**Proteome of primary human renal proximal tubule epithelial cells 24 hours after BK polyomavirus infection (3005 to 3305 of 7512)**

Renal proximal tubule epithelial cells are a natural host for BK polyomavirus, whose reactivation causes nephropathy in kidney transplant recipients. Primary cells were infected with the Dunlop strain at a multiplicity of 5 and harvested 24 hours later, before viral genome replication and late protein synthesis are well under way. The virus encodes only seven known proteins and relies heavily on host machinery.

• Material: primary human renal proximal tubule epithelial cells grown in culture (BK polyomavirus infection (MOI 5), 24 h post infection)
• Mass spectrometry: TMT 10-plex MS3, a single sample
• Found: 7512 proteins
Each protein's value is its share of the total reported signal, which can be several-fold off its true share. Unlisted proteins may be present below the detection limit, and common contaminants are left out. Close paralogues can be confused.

Transcriptional repressor p66-alpha (GATAD2A): 89 ppm; Protein PAT1 homolog 1 (PATL1): 89 ppm; Acireductone dioxygenase (ADI1): 89 ppm; Serine/threonine-protein kinase 38 (STK38): 89 ppm; Adenosine 5'-monophosphoramidase HINT1 (HINT1): 89 ppm; Queuine tRNA-ribosyltransferase catalytic subunit 1 (QTRT1): 89 ppm; Large ribosomal subunit protein mL65 (MRPS30): 89 ppm; Small ribosomal subunit protein uS14 (RPS29): 89 ppm; Tetratricopeptide repeat protein 27 (TTC27): 89 ppm; Glutamate--cysteine ligase catalytic subunit (GCLC): 89 ppm; Kelch domain-containing protein 4 (KLHDC4): 89 ppm; Ran-binding protein 6 (RANBP6): 89 ppm.
E3 ubiquitin-protein ligase UBR3 (UBR3): 88 ppm; Low-density lipoprotein receptor (LDLR): 88 ppm; N-alpha-acetyltransferase 35, NatC auxiliary subunit (NAA35): 88 ppm; Interferon regulatory factor 2-binding protein 1 (IRF2BP1): 88 ppm; Mothers against decapentaplegic homolog 2 (SMAD2): 88 ppm; GTP-binding protein 1 (GTPBP1): 88 ppm; Threonine--tRNA ligase, mitochondrial (TARS2): 88 ppm; Gamma-glutamylcyclotransferase (GGCT): 88 ppm; Ephrin type-A receptor 7 (EPHA7): 88 ppm; Survival of motor neuron-related-splicing factor 30 (SMNDC1): 88 ppm; Small EDRK-rich factor 2 (SERF2): 88 ppm; Diablo IAP-binding mitochondrial protein (DIABLO): 88 ppm.
Signal peptide peptidase (HM13): 88 ppm; Vacuolar protein-sorting-associated protein 25 (VPS25): 88 ppm; Galectin-8 (LGALS8): 88 ppm; Splicing factor YJU2 (YJU2): 88 ppm; Mitochondrial peptide methionine sulfoxide reductase (MSRA): 88 ppm; tRNA (adenine(58)-N(1))-methyltransferase non-catalytic subunit TRM6 (TRMT6): 88 ppm; G-patch domain and KOW motifs-containing protein (GPKOW): 88 ppm; Serine/threonine-protein kinase DCLK1 (DCLK1): 88 ppm; Peroxisomal carnitine O-octanoyltransferase (CROT): 88 ppm; Syntaxin-7 (STX7): 88 ppm; Protein FAM91A1 (FAM91A1): 88 ppm; Translocon-associated protein subunit delta (SSR4): 88 ppm.
Ras-related protein Rab-9A (RAB9A): 88 ppm; Cyclin-dependent kinase 6 (CDK6): 87 ppm; 4-hydroxy-2-oxoglutarate aldolase, mitochondrial (HOGA1): 87 ppm; Translation initiation factor eIF2 assembly protein (CDC123): 87 ppm; TNF receptor-associated factor 2 (TRAF2): 87 ppm; DNA-directed RNA polymerase II subunit RPB4 (POLR2D): 87 ppm; Translation initiation factor IF-3, mitochondrial (MTIF3): 87 ppm; Cytochrome c oxidase subunit 7C, mitochondrial (COX7C): 87 ppm; AP-3 complex subunit beta-2 (AP3B2): 87 ppm; Lysine-specific histone demethylase 1A (KDM1A): 87 ppm; Junctional adhesion molecule A (F11R): 87 ppm; Protein kinase C and casein kinase substrate in neurons protein 3 (PACSIN3): 87 ppm.
NHS-like protein 1 (NHSL1): 87 ppm; Protein FAM107B (FAM107B): 87 ppm; tRNA (guanine-N(7)-)-methyltransferase (METTL1): 87 ppm; Adaptin ear-binding coat-associated protein 2 (NECAP2): 87 ppm; Ubiquitin-conjugating enzyme E2 G1 (UBE2G1): 87 ppm; Ethanolamine-phosphate cytidylyltransferase (PCYT2): 87 ppm; ATP-dependent RNA helicase DHX8 (DHX8): 87 ppm; DNA repair protein XRCC1 (XRCC1): 87 ppm; THO complex subunit 3 (THOC3): 87 ppm; mRNA export factor GLE1 (GLE1): 87 ppm; Growth factor receptor-bound protein 10 (GRB10): 87 ppm; Serine--tRNA ligase, mitochondrial (SARS2): 87 ppm.
Probable cysteine--tRNA ligase, mitochondrial (CARS2): 87 ppm; Ubiquitin carboxyl-terminal hydrolase MINDY-3 (MINDY3): 87 ppm; Protein O-glucosyltransferase 3 (POGLUT3): 87 ppm; Dyslexia-associated protein KIAA0319-like protein (KIAA0319L): 87 ppm; Nucleoporin NUP35 (NUP35): 86 ppm; tRNA (guanine-N(7)-)-methyltransferase non-catalytic subunit WDR4 (WDR4): 86 ppm; Gap junction beta-2 protein (GJB2): 86 ppm; Adenylyl cyclase-associated protein 2 (CAP2): 86 ppm; Probable ATP-dependent RNA helicase DDX28 (DDX28): 86 ppm; Transient receptor potential cation channel subfamily M member 4 (TRPM4): 86 ppm; Probable ATP-dependent RNA helicase DDX49 (DDX49): 86 ppm; Chromatin assembly factor 1 subunit B (CHAF1B): 86 ppm.
SH3 domain-binding protein 1 (SH3BP1): 86 ppm; Sialate O-acetylesterase (SIAE): 86 ppm; Transcription and mRNA export factor ENY2 (ENY2): 86 ppm; Tyrosine--tRNA ligase, mitochondrial (YARS2): 86 ppm; Nuclear receptor subfamily 2 group C member 2 (NR2C2): 86 ppm; Mediator of RNA polymerase II transcription subunit 16 (MED16): 86 ppm; Microtubule-associated protein 2 (MAP2): 86 ppm; Bridging integrator 3 (BIN3): 86 ppm; Membrane-associated phosphatidylinositol transfer protein 1 (PITPNM1): 86 ppm; AP-1 complex subunit mu-1 (AP1M1): 86 ppm; GRIP and coiled-coil domain-containing protein 1 (GCC1): 86 ppm; Mitochondrial inner membrane protein OXA1L (OXA1L): 86 ppm.
TGF-beta receptor type-2 (TGFBR2): 86 ppm; Casein kinase I isoform delta (CSNK1D): 86 ppm; General transcription factor 3C polypeptide 5 (GTF3C5): 86 ppm; LanC-like protein 2 (LANCL2): 86 ppm; LRP chaperone MESD (MESD): 86 ppm; Ubiquitin recognition factor in ER-associated degradation protein 1 (UFD1): 86 ppm; OCIA domain-containing protein 1 (OCIAD1): 85 ppm; DNA primase large subunit (PRIM2): 85 ppm; Programmed cell death protein 6 (PDCD6): 85 ppm; Arginine/serine-rich protein PNISR (PNISR): 85 ppm; ADP-ribosylation factor-binding protein GGA3 (GGA3): 85 ppm; Eukaryotic translation initiation factor 4E type 2 (EIF4E2): 85 ppm.
Protein sel-1 homolog 1 (SEL1L): 85 ppm; Aflatoxin B1 aldehyde reductase member 2 (AKR7A2): 85 ppm; Gasdermin-D (GSDMD): 85 ppm; Putative E3 ubiquitin-protein ligase UBR7 (UBR7): 85 ppm; DCN1-like protein 1 (DCUN1D1): 85 ppm; Integrin beta-6 (ITGB6): 85 ppm; Mitochondrial carrier homolog 2 (MTCH2): 85 ppm; Kinesin-like protein KIF26B (KIF26B): 85 ppm; STAM-binding protein (STAMBP): 85 ppm; Bifunctional UDP-N-acetylglucosamine 2-epimerase/N-acetylmannosamine kinase (GNE): 85 ppm; D-beta-hydroxybutyrate dehydrogenase, mitochondrial (BDH1): 85 ppm; Leucine-rich repeat protein SHOC-2 (SHOC2): 85 ppm.
Sperm-associated antigen 7 (SPAG7): 85 ppm; Zinc finger CCHC domain-containing protein 8 (ZCCHC8): 85 ppm; Serine/threonine-protein kinase VRK2 (VRK2): 85 ppm; Phosphorylase b kinase regulatory subunit beta (PHKB): 85 ppm; Pre-mRNA-splicing factor ATP-dependent RNA helicase DHX16 (DHX16): 85 ppm; tRNA endonuclease ANKZF1 (ANKZF1): 84 ppm; Prefoldin subunit 6 (PFDN6): 84 ppm; Prenylcysteine oxidase 1 (PCYOX1): 84 ppm; Large ribosomal subunit protein mL46 (MRPL46): 84 ppm; CDK5 regulatory subunit-associated protein 2 (CDK5RAP2): 84 ppm; Ras and Rab interactor 1 (RIN1): 84 ppm; Proline and serine-rich protein 2 (PROSER2): 84 ppm.
Probable helicase with zinc finger domain (HELZ): 84 ppm; Isocitrate dehydrogenase [NAD] subunit gamma, mitochondrial (IDH3G): 84 ppm; Ubiquitin-like modifier-activating enzyme 5 (UBA5): 84 ppm; Proteasome activator complex subunit 4 (PSME4): 84 ppm; Ubiquitin carboxyl-terminal hydrolase 25 (USP25): 84 ppm; Probable JmjC domain-containing histone demethylation protein 2C (JMJD1C): 84 ppm; Endophilin-B1 (SH3GLB1): 84 ppm; Rabenosyn-5 (RBSN): 84 ppm; Heat shock factor-binding protein 1 (HSBP1): 84 ppm; BLOC-2 complex member HPS6 (HPS6): 84 ppm; Probable ATP-dependent RNA helicase DHX37 (DHX37): 84 ppm; Folylpolyglutamate synthase, mitochondrial (FPGS): 84 ppm.
Lysophosphatidylcholine acyltransferase 1 (LPCAT1): 84 ppm; Polyhomeotic-like protein 2 (PHC2): 84 ppm; F-box/LRR-repeat protein 6 (FBXL6): 84 ppm; Pterin-4-alpha-carbinolamine dehydratase (PCBD1): 84 ppm; Integrator complex assembly factor WDR73 (WDR73): 84 ppm; Pseudouridylate synthase TRUB1 (TRUB1): 84 ppm; PIN2/TERF1-interacting telomerase inhibitor 1 (PINX1): 84 ppm; Cytoplasmic protein NCK2 (NCK2): 84 ppm; ATP-dependent DNA helicase DDX31 (DDX31): 84 ppm; COP9 signalosome complex subunit 6 (COPS6): 84 ppm; Ester hydrolase C11orf54 (C11orf54): 84 ppm; High mobility group protein B3 (HMGB3): 84 ppm.
StAR-related lipid transfer protein 13 (STARD13): 84 ppm; Transforming growth factor-beta receptor-associated protein 1 (TGFBRAP1): 84 ppm; Vacuolar protein sorting-associated protein 4A (VPS4A): 84 ppm; Histone deacetylase 1 (HDAC1): 83 ppm; Golgi reassembly-stacking protein 2 (GORASP2): 83 ppm; GTPase NRas (NRAS): 83 ppm; Tumor necrosis factor receptor superfamily member 3 (LTBR): 83 ppm; EGF-like repeat and discoidin I-like domain-containing protein 3 (EDIL3): 83 ppm; Small ribosomal subunit protein bS6m (MRPS6): 83 ppm; La-related protein 4 (LARP4): 83 ppm; Ubiquitin carboxyl-terminal hydrolase isozyme L5 (UCHL5): 83 ppm; Centrosome-associated protein 350 (CEP350): 83 ppm.
Sedoheptulokinase (SHPK): 83 ppm; Transcription factor p65 (RELA): 83 ppm; Ribonucleoside-diphosphate reductase subunit M2 (RRM2): 83 ppm; Katanin p60 ATPase-containing subunit A1 (KATNA1): 83 ppm; Dedicator of cytokinesis protein 5 (DOCK5): 83 ppm; Insulin receptor substrate 1 (IRS1): 83 ppm; Dehydrogenase/reductase SDR family member 4 (DHRS4): 83 ppm; Tubulointerstitial nephritis antigen-like (TINAGL1): 83 ppm; Mucosa-associated lymphoid tissue lymphoma translocation protein 1 (MALT1): 83 ppm; Mitotic interactor and substrate of PLK1 (MISP): 83 ppm; DCC-interacting protein 13-beta (APPL2): 83 ppm; Influenza virus NS1A-binding protein (IVNS1ABP): 83 ppm.
WD repeat-containing protein 48 (WDR48): 83 ppm; Lysine-specific demethylase 3A (KDM3A): 83 ppm; Death-associated protein 1 (DAP): 83 ppm; Histone H2A.Z (H2AZ1): 82 ppm; Guanine nucleotide-binding protein G(q) subunit alpha (GNAQ): 82 ppm; Rho GTPase-activating protein 22 (ARHGAP22): 82 ppm; Testis-specific Y-encoded-like protein 5 (TSPYL5): 82 ppm; Leucine-rich repeat-containing protein 42 (LRRC42): 82 ppm; Inositol hexakisphosphate and diphosphoinositol-pentakisphosphate kinase 2 (PPIP5K2): 82 ppm; Chromodomain Y-like protein (CDYL): 82 ppm; Thioredoxin reductase 2, mitochondrial (TXNRD2): 82 ppm; E3 ubiquitin-protein ligase TRIM32 (TRIM32): 82 ppm.
Jupiter microtubule associated homolog 1 (JPT1): 82 ppm; HLA class I histocompatibility antigen, B alpha chain (HLA-B): 82 ppm; Nuclear factor NF-kappa-B p100 subunit (NFKB2): 82 ppm; DDB1- and CUL4-associated factor 6 (DCAF6): 82 ppm; Mitogen-activated protein kinase 7 (MAPK7): 82 ppm; Na(+)/H(+) exchange regulatory cofactor NHE-RF2 (NHERF2): 82 ppm; HLA class I histocompatibility antigen, C alpha chain (HLA-C): 82 ppm; Ras-related protein Rab-27A (RAB27A): 82 ppm; Protein OS-9 (OS9): 82 ppm; Formin-binding protein 1 (FNBP1): 82 ppm; Histone acetyltransferase KAT7 (KAT7): 82 ppm; Rho guanine nucleotide exchange factor 11 (ARHGEF11): 82 ppm.
Protein S100-A13 (S100A13): 82 ppm; V-type proton ATPase 116 kDa subunit a 3 (TCIRG1): 82 ppm; DNA endonuclease RBBP8 (RBBP8): 82 ppm; mRNA turnover protein 4 homolog (MRTO4): 82 ppm; Intraflagellar transport protein 74 homolog (IFT74): 82 ppm; Ankyrin-3 (ANK3): 82 ppm; Palmitoyltransferase ZDHHC13 (ZDHHC13): 82 ppm; Integrator complex subunit 4 (INTS4): 82 ppm; Leucine-rich repeat-containing protein 20 (LRRC20): 82 ppm; Nuclear factor related to kappa-B-binding protein (NFRKB): 82 ppm; Large ribosomal subunit protein mL45 (MRPL45): 82 ppm; Probable arginine--tRNA ligase, mitochondrial (RARS2): 82 ppm.
Zinc finger protein 330 (ZNF330): 82 ppm; S-adenosylmethionine decarboxylase proenzyme (AMD1): 82 ppm; Huntingtin-interacting protein 1 (HIP1): 82 ppm; HAUS augmin-like complex subunit 1 (HAUS1): 81 ppm; Coronin-2B (CORO2B): 81 ppm; Glyoxylate reductase/hydroxypyruvate reductase (GRHPR): 81 ppm; ATP-dependent RNA helicase DDX55 (DDX55): 81 ppm; Cytochrome c oxidase assembly factor 4 homolog, mitochondrial (COA4): 81 ppm; SWI/SNF-related matrix-associated actin-dependent regulator of chromatin subfamily A containing DEAD/H box 1 (SMARCAD1): 81 ppm; N-lysine methyltransferase SMYD2 (SMYD2): 81 ppm; Mitochondrial import inner membrane translocase subunit Tim10 (TIMM10): 81 ppm; Dynein light chain 2, cytoplasmic (DYNLL2): 81 ppm.
Nucleolysin TIAR (TIAL1): 81 ppm; Serine/threonine-protein phosphatase 4 regulatory subunit 3B (PPP4R3B): 81 ppm; Tyrosine-protein kinase receptor UFO (AXL): 81 ppm; ADP-ribosylation factor-like protein 3 (ARL3): 81 ppm; Integrator complex subunit 11 (INTS11): 81 ppm; Diphosphomevalonate decarboxylase (MVD): 81 ppm; Pachytene checkpoint protein 2 homolog (TRIP13): 81 ppm; Palmitoyl-protein thioesterase ABHD10, mitochondrial (ABHD10): 81 ppm; Sideroflexin-1 (SFXN1): 81 ppm; Misshapen-like kinase 1 (MINK1): 81 ppm; Lysosomal protective protein (CTSA): 81 ppm; Inositol monophosphatase 1 (IMPA1): 81 ppm.
Prolyl 3-hydroxylase OGFOD1 (OGFOD1): 81 ppm; Anion exchange protein 2 (SLC4A2): 81 ppm; Phosphatidylinositol-3,5-bisphosphate 3-phosphatase MTMR6 (MTMR6): 81 ppm; Ankyrin repeat domain-containing protein 27 (ANKRD27): 81 ppm; Pre-mRNA-splicing factor SLU7 (SLU7): 81 ppm; Inner centromere protein (INCENP): 81 ppm; WD repeat-containing protein 55 (WDR55): 81 ppm; Rho-related GTP-binding protein RhoB (RHOB): 80 ppm; Enhancer of mRNA-decapping protein 3 (EDC3): 80 ppm; Terminal nucleotidyltransferase 4B (TENT4B): 80 ppm; Actin-binding protein WASF2 (WASF2): 80 ppm; Centromere-associated protein E (CENPE): 80 ppm.
Rab GTPase-activating protein 1-like (RABGAP1L): 80 ppm; Protein SAAL1 (SAAL1): 80 ppm; Large ribosomal subunit protein bL9m (MRPL9): 80 ppm; F-box only protein 22 (FBXO22): 80 ppm; Neurabin-2 (PPP1R9B): 80 ppm; Calpain-7 (CAPN7): 80 ppm; Dynactin subunit 5 (DCTN5): 80 ppm; H/ACA ribonucleoprotein complex subunit 1 (GAR1): 80 ppm; Up-regulator of cell proliferation (URGCP): 80 ppm; Histone-lysine N-methyltransferase EHMT2 (EHMT2): 80 ppm; Band 4.1-like protein 1 (EPB41L1): 80 ppm; RING finger and CHY zinc finger domain-containing protein 1 (RCHY1): 80 ppm.
Protein AATF (AATF): 80 ppm; Cyclin-T1 (CCNT1): 80 ppm; Protein SPT2 homolog (SPTY2D1): 80 ppm; Echinoderm microtubule-associated protein-like 3 (EML3): 80 ppm; NGFI-A-binding protein 2 (NAB2): 80 ppm; Torsin-1B (TOR1B): 80 ppm; MICAL-like protein 2 (MICALL2): 80 ppm; Serine hydrolase BPHL (BPHL): 80 ppm; Cyclin-K (CCNK): 80 ppm; Fatty acid-binding protein, heart (FABP3): 80 ppm; Zinc finger protein 800 (ZNF800): 80 ppm; Large ribosomal subunit protein uL29m (MRPL47): 80 ppm.
DNA damage-binding protein 2 (DDB2): 79 ppm; Tubulin alpha-4A chain (TUBA4A): 79 ppm; Laminin subunit alpha-4 (LAMA4): 79 ppm; Nuclear ubiquitous casein and cyclin-dependent kinase substrate 1 (NUCKS1): 79 ppm; Cyclin-dependent kinase 5 (CDK5): 79 ppm; Actin-related protein 10 (ACTR10): 79 ppm; Calcium load-activated calcium channel (TMCO1): 79 ppm; Exosome complex component RRP42 (EXOSC7): 79 ppm; Regulatory-associated protein of mTOR (RPTOR): 79 ppm; Acyl-CoA (8-3)-desaturase (FADS1): 79 ppm; Plakophilin-2 (PKP2): 79 ppm; mRNA-decapping enzyme 1B (DCP1B): 79 ppm.
Arf-GAP with SH3 domain, ANK repeat and PH domain-containing protein 2 (ASAP2): 79 ppm; Actin-related protein 2/3 complex subunit 4 (ARPC4): 79 ppm; Ragulator complex protein LAMTOR2 (LAMTOR2): 79 ppm; WD repeat-containing protein 19 (WDR19): 79 ppm; COMM domain-containing protein 2 (COMMD2): 79 ppm; Nucleolar pre-ribosomal-associated protein 1 (URB1): 79 ppm; Coiled-coil domain-containing protein 9 (CCDC9): 79 ppm; Polypeptide N-acetylgalactosaminyltransferase 11 (GALNT11): 79 ppm; Copper transport protein ATOX1 (ATOX1): 79 ppm; Cell death regulator Aven (AVEN): 79 ppm; Membrane-associated progesterone receptor component 2 (PGRMC2): 79 ppm; Poly(A) RNA polymerase, mitochondrial (MTPAP): 79 ppm.
Iron-responsive element-binding protein 2 (IREB2): 79 ppm; Ras-related protein Rab-31 (RAB31): 79 ppm; Synaptojanin-2 (SYNJ2): 79 ppm; ATP-dependent Clp protease proteolytic subunit, mitochondrial (CLPP): 79 ppm; GDH/6PGL endoplasmic bifunctional protein (H6PD): 79 ppm; Dual specificity protein phosphatase 3 (DUSP3): 79 ppm; 3-hydroxyisobutyrate dehydrogenase, mitochondrial (HIBADH): 79 ppm; Adipocyte plasma membrane-associated protein (APMAP): 78 ppm; BTB/POZ domain-containing protein KCTD5 (KCTD5): 78 ppm; Ras-related protein Rab-21 (RAB21): 78 ppm; MAP7 domain-containing protein 3 (MAP7D3): 78 ppm; Claspin (CLSPN): 78 ppm.
Ubiquitin conjugation factor E4 A (UBE4A): 78 ppm.